# yurT Uncharacterized protein YurT, Bacillus subtilis [O32161]

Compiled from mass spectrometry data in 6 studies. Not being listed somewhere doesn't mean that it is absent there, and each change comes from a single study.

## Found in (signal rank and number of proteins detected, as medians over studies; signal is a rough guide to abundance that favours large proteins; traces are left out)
  cultured cells — no. 480 of 1700 (3 studies, 320 to 1000)
  spores — no. 490 of 1300 (1 study)
  pellicle biofilm — no. 1000 of 2500 (1 study)
  spores and germinating cells — no. 920 of 1500 (1 study)

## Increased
  32 h vs 8 h of biofilm growth, in pellicle biofilm of Bacillus subtilis NCIB 3610: 1.8× (n=3)